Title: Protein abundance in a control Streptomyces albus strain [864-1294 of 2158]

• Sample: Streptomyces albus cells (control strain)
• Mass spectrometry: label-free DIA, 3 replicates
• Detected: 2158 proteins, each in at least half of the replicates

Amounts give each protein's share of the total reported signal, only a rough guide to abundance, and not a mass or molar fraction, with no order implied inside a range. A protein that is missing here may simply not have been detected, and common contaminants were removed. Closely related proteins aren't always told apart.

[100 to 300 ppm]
gene	protein
arcA	Arginine deiminase
atpF	ATP synthase subunit b
carA	Carbamoyl-phosphate synthase small chain
coaE	Dephospho-CoA kinase
coaX	Type III pantothenate kinase
cobQ	Cobyric acid synthase
cofD	2-phospho-L-lactate transferase
def	Peptide deformylase
dnaX	DNA polymerase III subunit gamma/tau
dxr	1-deoxy-D-xylulose 5-phosphate reductoisomerase
efp	Elongation factor P
fabH	3-oxoacyl-[acyl-carrier-protein] synthase 3
fumC	Fumarate hydratase class II
gmd	GDP-mannose 4,6-dehydratase
hemH	Ferrochelatase
hemL	Glutamate-1-semialdehyde 2,1-aminomutase
hisH	Imidazole glycerol phosphate synthase subunit HisH
hmgA	Homogentisate 1,2-dioxygenase
hpf	Ribosome hibernation promoting factor
hutH	Histidine ammonia-lyase
idi	Isopentenyl-diphosphate Delta-isomerase
ispG	4-hydroxy-3-methylbut-2-en-1-yl diphosphate synthase (flavodoxin)
ispH	4-hydroxy-3-methylbut-2-enyl diphosphate reductase
leuA	2-isopropylmalate synthase
leuC	3-isopropylmalate dehydratase large subunit
leuD	3-isopropylmalate dehydratase small subunit
lgt	Prolipoprotein diacylglyceryl transferase
lipB	Octanoyltransferase
map	Methionine aminopeptidase
menG	Demethylmenaquinone methyltransferase
mfd	Transcription-repair-coupling factor
mqnC	Cyclic dehypoxanthine futalosine synthase
mqnD	1,4-dihydroxy-6-naphtoate synthase
mqnE	Aminodeoxyfutalosine synthase
mshC	L-cysteine:1D-myo-inositol 2-amino-2-deoxy-alpha-D-glucopyranoside ligase
murD	UDP-N-acetylmuramoylalanine--D-glutamate ligase
nadE	Glutamine-dependent NAD(+) synthetase
nuoH	NADH-quinone oxidoreductase subunit H
nuoI	NADH-quinone oxidoreductase subunit I
orn	Oligoribonuclease
pckG	Phosphoenolpyruvate carboxykinase
pheS	Phenylalanine--tRNA ligase alpha subunit
purF	Amidophosphoribosyltransferase
pyrB	Aspartate carbamoyltransferase
pyrC	Dihydroorotase
pyrR	Bifunctional protein PyrR
rimP	Ribosome maturation factor RimP
rnc	Ribonuclease 3
rph	Ribonuclease PH
rpsR	30S ribosomal protein S18
rsmG	Ribosomal RNA small subunit methyltransferase G
secE	Protein translocase subunit SecE
secF	Protein-export membrane protein SecF
SSHG_00003	Predicted protein
SSHG_00009	3-keto-5-aminohexanoate cleavage protein
SSHG_00015	Glyoxalase/bleomycin resistance protein/dioxygenase
SSHG_00018	Histone deacetylase-like amidohydrolase
SSHG_00026	Polyketide synthase
SSHG_00058	MelE protein
SSHG_00059	Uncharacterized protein
SSHG_00067	Reductase
SSHG_00077	
SSHG_00084	Cytochrome P450
SSHG_00091	Polyketide synthase
SSHG_00096	Polyketide synthase
SSHG_00232	Mandelate racemase/muconate lactonizing protein
SSHG_00234	Sfp-type phosphopantetheinyl transferase
SSHG_00274	Oxidoreductase
SSHG_00275	Thioredoxin
SSHG_00320	ABC transporter ATP-binding protein
SSHG_00328	Two-component system response regulator
SSHG_00329	Two-component sensor protein
SSHG_00367	SAM-dependent methyltransferase
SSHG_00372	Acyltransferase
SSHG_00401	ROK-family transcriptional regulator
SSHG_00402	GntR-family transcriptional regulator
SSHG_00442	Hydroxylase
SSHG_00448	Oxidoreductase
SSHG_00453	Solute binding transport lipoprotein
SSHG_00485	Uncharacterized protein
SSHG_00510	Dynein regulation protein LC7
SSHG_00532	Glycosyl transferase
SSHG_00539	Membrane protein
SSHG_00548	Riboflavin synthase subunit alpha
SSHG_00552	Integral membrane transporter
SSHG_00561	Inositol-5-monophosphate dehydrogenase
SSHG_00569	Uncharacterized protein
SSHG_00579	Uncharacterized protein
SSHG_00608	Recombination factor protein RarA
SSHG_00644	Aminotransferase
SSHG_00652	Uroporphyrin-III methyltransferase
SSHG_00730	Ethanolamine transporter
SSHG_00737	5'-3' exonuclease
SSHG_00747	
SSHG_00749	Cytochrome P450
SSHG_00756	Uncharacterized protein
SSHG_00777	Glycerol operon regulatory protein
SSHG_00778	Glycerol uptake facilitator protein
SSHG_00785	Uncharacterized protein
SSHG_00790	Oxidoreductase
SSHG_00802	Amino acid permease
SSHG_00805	FAD-binding dehydrogenase
SSHG_00826	MaoC domain-containing protein dehydratase
SSHG_00840	Secreted hydrolase
SSHG_00854	Acetyltransferase
SSHG_00921	Membrane protein
SSHG_00925	Two-component system response regulator
SSHG_00932	Histidine phosphatase family protein
SSHG_00964	Transcriptional regulator
SSHG_01018	6-phosphogluconolactonase
SSHG_01032	Zn-dependent hydrolase
SSHG_01121	Uncharacterized protein
SSHG_01125	DSBA oxidoreductase
SSHG_01151	Carbonic anhydrase
SSHG_01152	Regulatory protein
SSHG_01176	D-lactate dehydrogenase
SSHG_01179	1-acylglycerol-3-phosphate O-acyltransferase
SSHG_01186	Cyclase/dehydrase
SSHG_01187	Uncharacterized protein
SSHG_01188	Acyl-CoA synthetase
SSHG_01195	Uncharacterized protein
SSHG_01207	Ubiquinol-cytochrome c reductase cytochrome b subunit
SSHG_01209	Cytochrome C heme-binding subunit
SSHG_01229	Mtc1 family protein
SSHG_01263	Phospholipase
SSHG_01277	Arsenate reductase
SSHG_01288	TetR-family transcriptional regulator
SSHG_01294	Extracellular solute-binding protein
SSHG_01302	Bifunctional glutamine synthetase adenylyltransferase/adenylyl-removing enzyme
SSHG_01318	NADPH-dependent F420 reductase
SSHG_01321	Heme oxygenase
SSHG_01334	Oxidoreductase
SSHG_01337	Dehydrogenase
SSHG_01347	Uncharacterized protein
SSHG_01356	Uncharacterized protein
SSHG_01372	Integral membrane protein
SSHG_01385	Antibiotic biosynthesis monooxygenase
SSHG_01391	Secreted protein
SSHG_01398	Uncharacterized protein
SSHG_01403	Uncharacterized protein
SSHG_01404	Uncharacterized protein
SSHG_01407	Tellurium resistance protein terA
SSHG_01412	Uncharacterized protein
SSHG_01418	Uncharacterized protein
SSHG_01421	Oxidoreductase
SSHG_01431	3-oxoacyl-[acyl-carrier-protein] synthase 2
SSHG_01438	Oxidoreductase
SSHG_01457	Deoxyguanosinetriphosphate triphosphohydrolase-like protein
SSHG_01468	Xylulose kinase
SSHG_01486	Pyruvate, phosphate dikinase
SSHG_01508	Uncharacterized protein
SSHG_01542	Adenine deaminase
SSHG_01597	Uncharacterized protein
SSHG_01607	Uncharacterized protein
SSHG_01616	GNAT family N-acetyltransferase
SSHG_01649	MscS mechanosensitive ion channel
SSHG_01656	Sugar-binding protein
SSHG_01659	PknB-group protein kinase
SSHG_01660	PknB-group protein kinase
SSHG_01675	Acetyltransferase
SSHG_01682	Uncharacterized protein
SSHG_01683	rRNA methyltransferase
SSHG_01729	Acetyl/propionyl CoA carboxylase alpha subunit
SSHG_01731	Acyl-CoA dehydrogenase
SSHG_01776	Mutase
SSHG_01799	Fructose-1,6-bisphosphatase
SSHG_01810	Catalase
SSHG_01837	Two-component system response regulator
SSHG_01839	Uncharacterized protein
SSHG_01840	Uncharacterized protein
SSHG_01852	Uncharacterized protein
SSHG_01862	Uncharacterized protein
SSHG_01891	ABC transporter ATP-binding protein
SSHG_01919	DeoR-family transcriptional regulator
SSHG_01923	Phosphomannomutase
SSHG_01953	MtrY protein
SSHG_01971	Uncharacterized protein
SSHG_01981	Uncharacterized protein
SSHG_01983	AMP-dependent synthetase and ligase
SSHG_01998	Succinate dehydrogenase cytochrome b-556 subunit
SSHG_02030	Predicted protein
SSHG_02057	Uncharacterized protein
SSHG_02071	Uncharacterized protein
SSHG_02073	SWIM zinc finger family protein
SSHG_02074	Uncharacterized protein
SSHG_02075	Isobutiryl CoA mutase, small subunit
SSHG_02096	Uncharacterized protein
SSHG_02105	Uncharacterized protein
SSHG_02108	Oxidoreductase
SSHG_02109	Uncharacterized protein
SSHG_02157	Helix-turn-helix domain-containing protein
SSHG_02233	UPF0336 protein SSHG_02233
SSHG_02237	NAD(P)-dependent oxidoreductase
SSHG_02241	YccF domain-containing protein
SSHG_02255	Two-component system response regulator
SSHG_02277	Polyprenyl diphosphate synthase
SSHG_02289	NADH dehydrogenase subunit L
SSHG_02296	ATP synthase subunit E
SSHG_02302	Electron transfer oxidoreductase
SSHG_02317	LamG jellyroll domain-containing protein
SSHG_02318	Uncharacterized protein
SSHG_02339	Predicted protein
SSHG_02341	Cell division FtsK/SpoIIIE
SSHG_02343	Cold shock protein
SSHG_02364	Decarboxylase
SSHG_02365	Cardiolipin synthase N-terminal domain-containing protein
SSHG_02372	Phosphoglycerate mutase
SSHG_02409	Phage transcriptional regulator
SSHG_02448	Two-component system response regulator
SSHG_02464	Uncharacterized protein
SSHG_02478	Succinate-semialdehyde dehydrogenase
SSHG_02479	
SSHG_02485	Membrane protein
SSHG_02492	Tyrocidine synthetase 2
SSHG_02493	Surfactin synthetase subunit 2
SSHG_02501	ABC transporter ATP-binding protein
SSHG_02517	Trp repressor binding protein
SSHG_02521	DNA-binding protein
SSHG_02548	Uncharacterized protein
SSHG_02562	
SSHG_02601	UPF0678 fatty acid-binding protein-like protein SSHG_02601
SSHG_02608	Uncharacterized protein
SSHG_02614	Transcriptional regulatory protein
SSHG_02721	Uncharacterized protein
SSHG_02739	Uncharacterized protein
SSHG_02744	Uncharacterized protein
SSHG_02745	Predicted protein
SSHG_02747	Uncharacterized protein
SSHG_02770	Uncharacterized protein
SSHG_02813	Purine phosphoribosyltransferase
SSHG_02822	Iron-sulfur-binding reductase
SSHG_02833	Predicted protein
SSHG_02889	3-methyl-2-oxobutanoate dehydrogenase subunit E1-beta
SSHG_02924	DNA-binding protein
SSHG_02943	Membrane protein oxaA
SSHG_02954	Transmembrane protein
SSHG_02956	RNA nucleotidyltransferase
SSHG_02988	Bifunctional deaminase-reductase domain-containing protein
SSHG_03000	Uncharacterized protein
SSHG_03007	Serine/threonine protein phosphatase
SSHG_03010	Cytochrome oxidase subunit I
SSHG_03016	Luciferase
SSHG_03026	Integral membrane protein
SSHG_03066	tRNA adenosine deaminase-associated protein
SSHG_03070	Uncharacterized protein
SSHG_03092	Phosphoribosylamine--glycine ligase
SSHG_03124	Oxidoreductase
SSHG_03127	Uncharacterized protein
SSHG_03128	Sporulation associated protein
SSHG_03140	ATP/GTP-binding protein
SSHG_03147	Uncharacterized protein
SSHG_03158	Predicted protein
SSHG_03171	PknB-group protein kinase
SSHG_03195	Secreted protein
SSHG_03203	Beta-lactamase domain-containing protein
SSHG_03320	SAM-dependent methyltransferase
SSHG_03355	Sulfurase
SSHG_03361	Sensor kinase
SSHG_03509	Flavin-dependent reductase
SSHG_03516	N-acetylglucosamine-6-phosphate deacetylase
SSHG_03526	Glycosyl transferase
SSHG_03529	Cold shock protein
SSHG_03540	FG-GAP repeat domain-containing protein
SSHG_03546	Uncharacterized protein
SSHG_03570	ATP-dependent DNA helicase
SSHG_03587	Periplasmic binding protein
SSHG_03631	Cytochrome P450-family protein
SSHG_03659	Hydrolase
SSHG_03680	Monooxygenase
SSHG_03684	TetR-family transcriptional regulator
SSHG_03745	Predicted protein
SSHG_03775	3-hydroxybutyryl-CoA dehydrogenase
SSHG_03806	Molybdopterin biosynthesis protein
SSHG_03808	Molybdenum cofactor biosynthesis protein (Putative secreted protein)
SSHG_03836	Uncharacterized protein
SSHG_03848	ABC transporter ATP-binding subunit
SSHG_03850	Secreted protein
SSHG_03877	Uncharacterized protein
SSHG_03881	Uncharacterized protein
SSHG_03905	Amidohydrolase
SSHG_03931	Hydrolase
SSHG_03949	Predicted protein
SSHG_03952	Uncharacterized protein
SSHG_03954	Uncharacterized protein
SSHG_03955	CEBR protein
SSHG_03961	Lysine/ornithine decarboxylase
SSHG_03994	DNA-binding protein
SSHG_04003	Uncharacterized protein
SSHG_04021	Mannose-6-phosphate isomerase
SSHG_04047	Uncharacterized protein
SSHG_04062	PknB-group protein kinase
SSHG_04069	Cell division ATP-binding protein
SSHG_04084	DNA helicase
SSHG_04094	Dehydrogenase
SSHG_04097	Dehydrogenase
SSHG_04128	4-hydroxyphenylpyruvate dioxygenase
SSHG_04130	Oxidoreductase subunit
SSHG_04137	Nicotinate phosphoribosyltransferase
SSHG_04144	Uncharacterized protein
SSHG_04152	dITP/XTP pyrophosphatase
SSHG_04162	Uncharacterized protein
SSHG_04171	Predicted protein
SSHG_04199	NAD-binding protein
SSHG_04202	LLM class flavin-dependent oxidoreductase
SSHG_04250	Ferredoxin
SSHG_04263	Kanamycin acetyltransferase
SSHG_04282	PHP C-terminal domain-containing protein
SSHG_04291	TetR-family transcriptional regulator
SSHG_04298	NDP-hexose 4-ketoreductase
SSHG_04318	Uncharacterized protein
SSHG_04326	Uncharacterized protein
SSHG_04331	Fructose-1,6-bisphosphatase
SSHG_04359	Diacylglycerol kinase
SSHG_04375	Uncharacterized protein
SSHG_04387	Dehydrogenase
SSHG_04389	PadR family transcriptional regulator
SSHG_04415	Uncharacterized protein
SSHG_04425	Uncharacterized protein
SSHG_04437	Aldehyde dehydrogenase
SSHG_04490	Transport system kinase
SSHG_04555	Uncharacterized protein
SSHG_04566	Uncharacterized protein
SSHG_04578	Oligopeptide/dipeptide ABC transporter
SSHG_04587	Uncharacterized protein
SSHG_04588	Cytokinin riboside 5'-monophosphate phosphoribohydrolase
SSHG_04589	Short chain dehydrogenase
SSHG_04605	Oxidoreductase
SSHG_04628	Uncharacterized protein
SSHG_04657	Histidine kinase
SSHG_04696	
SSHG_04740	Aldehyde dehydrogenase
SSHG_04746	Uncharacterized protein
SSHG_04785	Regulator
SSHG_04845	Two-component system response regulator
SSHG_04864	
SSHG_04887	DNA topoisomerase (ATP-hydrolyzing)
SSHG_04907	Acyl-CoA synthetase
SSHG_04909	Uncharacterized protein
SSHG_04911	Hydroxylase
SSHG_04928	Oxidoreductase
SSHG_04931	Response regulator
SSHG_04934	Potassium transporter
SSHG_04948	Two-component system response regulator
SSHG_04952	Two-component system response regulator
SSHG_04956	Zinc-binding dehydrogenase
SSHG_04977	Oxidoreductase
SSHG_04978	Stress response protein
SSHG_04984	Secreted beta-lactamase
SSHG_04990	Secreted protein
SSHG_05037	WD40 domain-containing protein beta Propeller
SSHG_05045	PRC-barrel domain-containing protein
SSHG_05047	Uncharacterized protein
SSHG_05088	Pyruvate dehydrogenase E1 component
SSHG_05107	Ornithine carbamoyltransferase
SSHG_05148	ROK-family transcriptional regulator
SSHG_05159	3-ketoacyl-CoA thiolase/acetyl-CoA acetyltransferase
SSHG_05161	Ribonuclease D
SSHG_05181	Uncharacterized protein
SSHG_05187	Predicted protein
SSHG_05192	Glycogen debranching enzyme
SSHG_05193	Uncharacterized protein
SSHG_05201	Glutathione peroxidase
SSHG_05206	ABC-type sulfate transporter periplasmic binding protein
SSHG_05234	Transmembrane transporter
SSHG_05236	Oxidoreductase
SSHG_05317	Uncharacterized protein
SSHG_05323	TDP-4-keto-6-deoxy-glucose 3,4-isomerase
SSHG_05325	
SSHG_05332	dTDP-glucose 4,6-dehydratase
SSHG_05336	Predicted protein
SSHG_05371	Sugar ABC transporter ATP-binding protein
SSHG_05420	Exonuclease
SSHG_05427	Secreted protein
SSHG_05433	Uncharacterized protein
SSHG_05444	Dehydrogenase
SSHG_05461	Glycerate kinase
SSHG_05465	Uncharacterized protein
SSHG_05474	ABC-transport system
SSHG_05476	Magnesium or manganese-dependent protein phosphatase
SSHG_05481	Transport associated protein
SSHG_05517	4a-hydroxytetrahydrobiopterin dehydratase
SSHG_05526	Integral membrane transporter
SSHG_05530	ABC transporter ATP binding protein
SSHG_05533	Oxidoreductase
SSHG_05645	Efflux protein
SSHG_05688	Uncharacterized protein
SSHG_05692	Branched-chain amino acid ABC transporter substrate-binding protein
SSHG_05696	Acyl-CoA dehydrogenase
SSHG_05697	3-hydroxybutyryl-CoA dehydrogenase
SSHG_05734	Uncharacterized protein
SSHG_05739	ATP-dependent helicase
SSHG_05803	Secreted protein
SSHG_05811	Xanthine/uracil permease
SSHG_05822	Uncharacterized protein
SSHG_05836	ATP/GTP-binding protein
SSHG_05876	Predicted protein
tatB	Sec-independent protein translocase protein TatB
thiE	Thiamine-phosphate synthase
thiL	Thiamine-monophosphate kinase
trpA	Tryptophan synthase alpha chain
tuf	Elongation factor Tu
tyrS	Tyrosine--tRNA ligase
ureB	Urease subunit beta
whiA	Putative sporulation transcription regulator WhiA
xylA	Xylose isomerase

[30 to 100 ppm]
gene_name	description
murQ	N-acetylmuramic acid 6-phosphate etherase
rpmD	50S ribosomal protein L30
SSHG_00133	Substrate binding protein
SSHG_00926	Two-component system sensor kinase
SSHG_00943	Amidohydrolase
SSHG_00998	Uncharacterized protein
SSHG_01408	Integral membrane protein
SSHG_01428	
SSHG_01483	Periplasmic divalent cation tolerance protein
SSHG_01643	4-alpha-glucanotransferase
SSHG_02093	Alpha/beta hydrolase fold-domain-containing protein
SSHG_02480	MbtH domain-containing protein
SSHG_02683	DNA-binding protein
SSHG_02898	Uncharacterized protein
SSHG_02993	Transcriptional regulator
SSHG_03141	Uncharacterized protein
SSHG_03200	Ion-transporting ATPase
SSHG_03287	Acetyl CoA carboxylase beta subunit
SSHG_03669	Uncharacterized protein
SSHG_03903	Uncharacterized protein
SSHG_04005	Nucleotide phosphorylase
SSHG_04063	PknB-group protein kinase
SSHG_04154	Bacterioferritin comigratory protein
SSHG_05301	Oligosaccharide/H+ symporter
SSHG_05888	DeoR-family transcriptional regulator
ureA	Urease subunit gamma